# Leishmania donovani LDBPK_030420 60S acidic ribosomal protein P2, putative

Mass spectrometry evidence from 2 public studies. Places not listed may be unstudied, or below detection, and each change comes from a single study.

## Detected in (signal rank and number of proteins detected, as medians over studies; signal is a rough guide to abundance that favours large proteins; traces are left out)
cultured cells  no. 1400 of 5800 (2 studies, 1200 to 1500)
axenic amastigotes  no. 1000 of 2500 (1 study)

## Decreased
48 h putrescine starvation vs putrescine-supplemented 0 h — Leishmania donovani ornithine decarboxylase deletion (del-odc) promastigotes — 1.9× (n=3)